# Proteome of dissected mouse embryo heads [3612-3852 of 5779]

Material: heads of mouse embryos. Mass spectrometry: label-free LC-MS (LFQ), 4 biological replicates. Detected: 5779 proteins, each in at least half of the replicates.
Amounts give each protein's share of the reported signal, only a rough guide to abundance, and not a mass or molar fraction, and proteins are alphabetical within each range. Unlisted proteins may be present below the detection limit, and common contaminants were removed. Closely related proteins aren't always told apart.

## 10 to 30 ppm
* Abcg2 – Broad substrate specificity ATP-binding cassette transporter ABCG2 [Q7TMS5]
* Acap2 – Arf-GAP with coiled-coil, ANK repeat and PH domain-containing protein 2 [Q6ZQK5]
* Akirin2 – Akirin-2 [B1AXD8]
* Alcam – CD166 antigen [Q61490]
* Ank2 – Ankyrin-2 [Q8C8R3]
* Anks1a – Ankyrin repeat and SAM domain-containing protein 1A [P59672]
* Ankzf1 – tRNA endonuclease ANKZF1 [Q80UU1]
* Ap1s1 – AP-1 complex subunit sigma-1A [P61967]
* Ap3s1 – AP-3 complex subunit sigma-1 [Q9DCR2]
* Arid4b – AT-rich interactive domain-containing protein 4B [A2CG63]
* Armt1 – Damage-control phosphatase ARMT1 [A6H630]
* Arrb1 – Beta-arrestin-1 [Q8BWG8]
* Atg7 – Ubiquitin-like modifier-activating enzyme ATG7 [Q9D906]
* Atl3 – Atlastin-3 [Q91YH5]
* Atp6v1d – V-type proton ATPase subunit D [P57746]
* Babam1 – BRISC and BRCA1-A complex member 1 [Q3UI43]
* Bcl7a – B-cell CLL/lymphoma 7 protein family member A [Q9CXE2]
* Bles03 – UPF0696 protein C11orf68 homolog [Q8VD62]
* Brd8 – Bromodomain-containing protein 8 [Q8R3B7]
* Brk1 – Protein BRICK1 [Q91VR8]
* Brox – BRO1 domain-containing protein BROX [Q8K2Q7]
* Bub1 – Mitotic checkpoint serine/threonine-protein kinase BUB1 [O08901]
* Bud13 – BUD13 homolog [Q8R149]
* Cap2 – Adenylyl cyclase-associated protein 2 [Q9CYT6]
* Ccdc137 – Coiled-coil domain-containing protein 137 [Q8R0K4]
* Ccnd1 – G1/S-specific cyclin-D1 [P25322]
* Cdc20 – Cell division cycle protein 20 homolog [Q9JJ66]
* Cdc42ep4 – Cdc42 effector protein 4 [Q9JM96]
* Cdca7 – Cell division cycle-associated protein 7 [Q9D0M2]
* Cdh1 – Cadherin-1 [P09803]
* Cdk2ap1 – Cyclin-dependent kinase 2-associated protein 1 [O35207]
* Cdk6 – Cyclin-dependent kinase 6 [Q64261]
* Cgnl1 – Cingulin-like protein 1 [Q6AW69]
* Chm – Rab proteins geranylgeranyltransferase component A 1 [Q9QXG2]
* Chmp2b – Charged multivesicular body protein 2b [Q8BJF9]
* Chmp5 – Charged multivesicular body protein 5 [Q9D7S9]
* Ciao2b – Cytosolic iron-sulfur assembly component 2B [Q9D187]
* Ckap2 – Cytoskeleton-associated protein 2 [Q3V1H1]
* Clip2 – CAP-Gly domain-containing linker protein 2 [Q9Z0H8]
* Clp1 – Polyribonucleotide 5'-hydroxyl-kinase Clp1 [Q99LI9]
* Cr1l – Complement component receptor 1-like protein [Q64735]
* Cst3 – Cystatin-C [P21460]
* Custos – Protein CUSTOS [Q3UY34]
* Cwf19l2 – CWF19-like protein 2 [Q8BG79]
* Dclk1 – Serine/threonine-protein kinase DCLK1 [Q9JLM8]
* Dctn5 – Dynactin subunit 5 [Q9QZB9]
* Dctn6 – Dynactin subunit 6 [Q9WUB4]
* Derl1 – Derlin-1 [Q99J56]
* Derpc – Decreased expression in renal and prostate cancer protein [P0CG14]
* Dhx35 – Probable ATP-dependent RNA helicase DHX35 [Q8K1G9]
* Dmxl1 – DmX-like protein 1 [Q6PNC0]
* Dnajb12 – DnaJ homolog subfamily B member 12 [Q9QYI4]
* Dnajc21 – DnaJ homolog subfamily C member 21 [E9Q8D0]
* Dnajc24 – DnaJ homolog subfamily C member 24 [Q91ZF0]
* Dph7 – Diphthine methyltransferase [Q9CYU6]
* Dusp12 – Dual specificity protein phosphatase 12 [Q9D0T2]
* Dusp3 – Dual specificity protein phosphatase 3 [Q9D7X3]
* Dyrk1a – Dual specificity tyrosine-phosphorylation-regulated kinase 1A [Q61214]
* Dzip3 – E3 ubiquitin-protein ligase DZIP3 [Q7TPV2]
* Eif4enif1 – Eukaryotic translation initiation factor 4E transporter [Q9EST3]
* Eloa – Elongin-A [Q8CB77]
* Elp5 – Elongator complex protein 5 [Q99L85]
* Elp6 – Elongator complex protein 6 [Q8BK75]
* Epha4 – Ephrin type-A receptor 4 [Q03137]
* Eral1 – GTPase Era, mitochondrial [Q9CZU4]
* Erbin – Erbin [Q80TH2]
* Ercc3 – General transcription and DNA repair factor IIH helicase/translocase subunit XPB [P49135]
* Erg28 – Ergosterol biosynthetic protein 28 homolog [Q9ERY9]
* Exoc1 – Exocyst complex component 1 [Q8R3S6]
* Exoc4 – Exocyst complex component 4 [O35382]
* Exoc8 – Exocyst complex component 8 [Q6PGF7]
* Eya3 – Protein phosphatase EYA3 [P97480]
* F11r – Junctional adhesion molecule A [O88792]
* Fhod1 – FH1/FH2 domain-containing protein 1 [Q6P9Q4]
* Fignl1 – Fidgetin-like protein 1 [Q8BPY9]
* Fn3krp – Ketosamine-3-kinase [Q8K274]
* Fntb – Protein farnesyltransferase subunit beta [Q8K2I1]
* Foxp4 – Forkhead box protein P4 [Q9DBY0]
* Fzd2 – Frizzled-2 [Q9JIP6]
* Fzd7 – Frizzled-7 [Q61090]
* Galk2 – N-acetylgalactosamine kinase [Q68FH4]
* Galnt2 – Polypeptide N-acetylgalactosaminyltransferase 2 [Q6PB93]
* Gcfc2 – Intron Large complex component GCFC2 [Q8BKT3]
* Gnaq – Guanine nucleotide-binding protein G(q) subunit alpha [P21279]
* Gpkow – G-patch domain and KOW motifs-containing protein [Q56A08]
* Greb1 – Protein GREB1 [Q3UHK3]
* Gstz1 – Maleylacetoacetate isomerase [Q9WVL0]
* Gulp1 – PTB domain-containing engulfment adapter protein 1 [Q8K2A1]
* Gusb – Beta-glucuronidase [P12265]
* Hdhd2 – Haloacid dehalogenase-like hydrolase domain-containing protein 2 [Q3UGR5]
* Heatr5a – HEAT repeat-containing protein 5A [Q5PRF0]
* Hif1an – Hypoxia-inducible factor 1-alpha inhibitor [Q8BLR9]
* Hjurp – Holliday junction recognition protein [Q6PG16]
* Ift22 – Intraflagellar transport protein 22 homolog [Q9DAI2]
* Ift57 – Intraflagellar transport protein 57 homolog [Q8BXG3]
* Ift74 – Intraflagellar transport protein 74 homolog [Q8BKE9]
* Igdcc3 – Immunoglobulin superfamily DCC subclass member 3 [Q8BQC3]
* Igfbp5 – Insulin-like growth factor-binding protein 5 [Q07079]
* Ikbkb – Inhibitor of nuclear factor kappa-B kinase subunit beta [O88351]
* Inpp5f – Phosphatidylinositide phosphatase SAC2 [Q8CDA1]
* Iscu – Iron-sulfur cluster assembly enzyme ISCU [Q9D7P6]
* Jam3 – Junctional adhesion molecule C [Q9D8B7]
* Kank1 – KN motif and ankyrin repeat domains 1 [E9Q238]
* Khnyn – Protein KHNYN [Q80U38]
* Kmt2d – Histone-lysine N-methyltransferase 2D [Q6PDK2]
* Knstrn – Small kinetochore-associated protein [Q9D9Z1]
* Lactb2 – Endoribonuclease LACTB2 [Q99KR3]
* Lars2 – Probable leucine--tRNA ligase, mitochondrial [Q8VDC0]
* Lgmn – Legumain [O89017]
* Lias – Lipoyl synthase, mitochondrial [Q99M04]
* Lrrc41 – Leucine-rich repeat-containing protein 41 [Q8K1C9]
* Maob – Amine oxidase [flavin-containing] B [Q8BW75]
* Max – Protein max [P28574]
* Mcat – Malonyl-CoA-acyl carrier protein transacylase, mitochondrial [Q8R3F5]
* Med12 – Mediator of RNA polymerase II transcription subunit 12 [A2AGH6]
* Med19 – Mediator of RNA polymerase II transcription subunit 19 [Q8C1S0]
* Med24 – Mediator of RNA polymerase II transcription subunit 24 [Q99K74]
* Med25 – Mediator of RNA polymerase II transcription subunit 25 [Q8VCB2]
* Mex3b – RNA-binding protein MEX3B [Q69Z36]
* Mff – Mitochondrial fission factor [Q6PCP5]
* Mpdu1 – Mannose-P-dolichol utilization defect 1 protein [Q9R0Q9]
* Mrpl16 – Large ribosomal subunit protein uL16m [Q99N93]
* Mrpl24 – Large ribosomal subunit protein uL24m [Q9CQ06]
* Mrpl38 – Large ribosomal subunit protein mL38 [Q8K2M0]
* Mrpl41 – Large ribosomal subunit protein mL41 [Q9CQN7]
* Mrpl44 – Large ribosomal subunit protein mL44 [Q9CY73]
* Mrps15 – Small ribosomal subunit protein uS15m [Q9DC71]
* Mrps2 – Small ribosomal subunit protein uS2m [Q924T2]
* Mtcl2 – Microtubule cross-linking factor 2 [E1U8D0]
* Mtmr2 – Phosphatidylinositol-3,5-bisphosphate 3-phosphatase MTMR2 [Q9Z2D1]
* Mtnd4 – NADH-ubiquinone oxidoreductase chain 4 [P03911]
* N4bp1 – NEDD4-binding protein 1 [Q6A037]
* Ndn – Necdin [P25233]
* Ndufb7 – NADH dehydrogenase [ubiquinone] 1 beta subcomplex subunit 7 [Q9CR61]
* Nek7 – Serine/threonine-protein kinase Nek7 [Q9ES74]
* Nit1 – Deaminated glutathione amidase [Q8VDK1]
* Nkrf – NF-kappa-B-repressing factor [Q8BY02]
* Npepl1 – Probable aminopeptidase NPEPL1 [Q6NSR8]
* Nradd – Death domain-containing membrane protein NRADD [Q8CJ26]
* Nsrp1 – Nuclear speckle splicing regulatory protein 1 [Q5NCR9]
* Nsun5 – 28S rRNA (cytosine-C(5))-methyltransferase [Q8K4F6]
* Paip2 – Polyadenylate-binding protein-interacting protein 2 [Q9D6V8]
* Pard6b – Partitioning defective 6 homolog beta [Q9JK83]
* Parp2 – Poly [ADP-ribose] polymerase 2 [O88554]
* Patl1 – Protein PAT1 homolog 1 [Q3TC46]
* Pde5a – cGMP-specific 3',5'-cyclic phosphodiesterase [Q8CG03]
* Pigt – GPI-anchor transamidase component PIGT [Q8BXQ2]
* Pik3c3 – Phosphatidylinositol 3-kinase catalytic subunit type 3 [Q6PF93]
* Pimreg – Protein PIMREG [Q8BFY7]
* Pisd – Phosphatidylserine decarboxylase proenzyme, mitochondrial [Q8BSF4]
* Plch1 – 1-phosphatidylinositol 4,5-bisphosphate phosphodiesterase eta-1 [Q4KWH5]
* Pmf1 – Polyamine-modulated factor 1 [Q9CPV5]
* Ppp1r21 – Protein phosphatase 1 regulatory subunit 21 [Q3TDD9]
* Prkcd – Protein kinase C delta type [P28867]
* Prkd1 – Serine/threonine-protein kinase D1 [Q62101]
* Prkrip1 – PRKR-interacting protein 1 [Q9CWV6]
* Prom1 – Prominin-1 [O54990]
* Ptdss2 – Phosphatidylserine synthase 2 [Q9Z1X2]
* Ptgfrn – Prostaglandin F2 receptor negative regulator [Q9WV91]
* Ptpn12 – Tyrosine-protein phosphatase non-receptor type 12 [P35831]
* Q3TQI7 – Splicing factor C9orf78 homolog
* Q3U6N9 – UPF0488 protein C8orf33 homolog
* Rabif – Guanine nucleotide exchange factor MSS4 [Q91X96]
* Rbm38 – RNA-binding protein 38 [Q62176]
* Rbpms2 – RNA-binding protein with multiple splicing 2 [Q8VC52]
* Reep5 – Receptor expression-enhancing protein [Q9CQG4]
* Rfx3 – Transcription factor RFX3 [P48381]
* Rlf – Rearranged L-myc fusion sequence [A2A7F4]
* Rnaset2b/Rnaset2a – Ribonuclease T2-B [C0HKG6]
* Rnf25 – E3 ubiquitin-protein ligase RNF25 [Q9QZR0]
* Rpe – Ribulose-phosphate 3-epimerase [Q8VEE0]
* Rpp38 – Ribonuclease P protein subunit p38 [Q80UU2]
* Rpp40 – Ribonuclease P protein subunit p40 [Q8R1F9]
* Rps4l – 40S ribosomal protein S4 [Q3V1Z5]
* Rpusd2 – Pseudouridylate synthase RPUSD2 [Q149F1]
* Rsbn1 – Lysine-specific demethylase 9 [Q80T69]
* Rtf2 – Replication termination factor 2 [Q99K95]
* Rufy3 – Protein RUFY3 [Q9D394]
* Rwdd4 – RWD domain-containing protein 4 [Q9CPR1]
* Rybp – RING1 and YY1-binding protein [Q8CCI5]
* S100a11 – Protein S100-A11 [P50543]
* Samd4b – Protein Smaug homolog 2 [Q80XS6]
* Scrn2 – Secernin-2 [Q8VCA8]
* Sec61a2 – Protein transport protein Sec61 subunit alpha isoform 2 [Q9JLR1]
* Serf2 – Small EDRK-rich factor 2 [P84102]
* Setd7 – Histone-lysine N-methyltransferase SETD7 [Q8VHL1]
* Sf3b5 – Splicing factor 3B subunit 5 [Q923D4]
* Sik3 – Serine/threonine-protein kinase SIK3 [Q6P4S6]
* Sirt2 – NAD-dependent protein deacetylase sirtuin-2 [Q8VDQ8]
* Slc25a12 – Electrogenic aspartate/glutamate antiporter SLC25A12, mitochondrial [Q8BH59]
* Snx17 – Sorting nexin-17 [Q8BVL3]
* Spast – Spastin [Q9QYY8]
* Sqle – Squalene monooxygenase [P52019]
* Srcap – Snf2-related CREBBP activator protein [A0A087WNX7]
* Srfbp1 – Serum response factor-binding protein 1 [Q9CZ91]
* Ssr3 – Translocon-associated protein subunit gamma [Q9DCF9]
* Stam – Signal transducing adapter molecule 1 [P70297]
* Stk38l – Serine/threonine-protein kinase 38-like [Q7TSE6]
* Stx5 – Syntaxin-5 [Q8K1E0]
* Stx7 – Syntaxin-7 [O70439]
* Suds3 – Sin3 histone deacetylase corepressor complex component SDS3 [Q8BR65]
* Sumf2 – Inactive C-alpha-formylglycine-generating enzyme 2 [Q8BPG6]
* Sun2 – SUN domain-containing protein 2 [Q8BJS4]
* Taf4 – TATA-box binding protein associated factor 4 [E9QAP7]
* Taf5 – Transcription initiation factor TFIID subunit 5 [Q8C092]
* Taf7 – Transcription initiation factor TFIID subunit 7 [Q9R1C0]
* Tbc1d1 – TBC1 domain family member 1 [Q60949]
* Tbc1d5 – TBC1 domain family member 5 [Q80XQ2]
* Tcf3 – Transcription factor E2-alpha [E9PVV1]
* Tkfc – Triokinase/FMN cyclase [Q8VC30]
* Tmem263 – Transmembrane protein 263 [Q9DAM7]
* Tmem41b – Transmembrane protein 41B [Q8K1A5]
* Tns1 – Tensin-1 [E9Q0S6]
* Tp53rkb – EKC/KEOPS complex subunit Tp53rkb [Q99PW4]
* Tpd52 – Tumor protein D52 [Q62393]
* Tpm2 – Tropomyosin beta chain [P58774]
* Trappc5 – Trafficking protein particle complex subunit 5 [Q9CQA1]
* Trappc8 – TPPC8 first Ig-like domain-containing protein [Q8BJI6]
* Triobp [E9QMQ3]
* Trmt10c – tRNA methyltransferase 10 homolog C [Q3UFY8]
* Trp53i11 – Tumor protein p53-inducible protein 11 [Q4QQM4]
* Tsr3 – 18S rRNA aminocarboxypropyltransferase [Q5HZH2]
* Tyw1 – S-adenosyl-L-methionine-dependent tRNA 4-demethylwyosine synthase TYW1 [Q8BJM7]
* Uba5 – Ubiquitin-like modifier-activating enzyme 5 [Q8VE47]
* Ubac2 – Ubiquitin-associated domain-containing protein 2 [Q8R1K1]
* Ubxn4 – UBX domain-containing protein 4 [A0A0R4J078]
* Uggt2 – UDP-glucose:glycoprotein glucosyltransferase 1 [E9Q4X2]
* Uqcc1 – Ubiquinol-cytochrome c reductase complex assembly factor 1 [Q9CWU6]
* Usp34 – Ubiquitin carboxyl-terminal hydrolase 34 [Q6ZQ93]
* Utp23 – rRNA-processing protein UTP23 homolog [Q9CX11]
* Vma22 – Vacuolar ATPase assembly protein VMA22 [Q8VE99]
* Vps11 – Vacuolar protein sorting-associated protein 11 homolog [Q91W86]
* Vps26c – Vacuolar protein sorting-associated protein 26C [O35075]
* Vps37b – Vacuolar protein sorting-associated protein 37B [Q8R0J7]
* Vps50 – Syndetin [Q8CI71]
* Wac – WW domain-containing adapter protein with coiled-coil [Q924H7]
* Wdr26 – WD repeat-containing protein 26 [Q8C6G8]
* Wdr55 – WD repeat-containing protein 55 [Q9CX97]
* Yeats2 – YEATS domain-containing protein 2 [Q3TUF7]
* Zcrb1 – Zinc finger CCHC-type and RNA-binding motif-containing protein 1 [Q9CZ96]
* Zfpl1 – Zinc finger protein-like 1 [Q9DB43]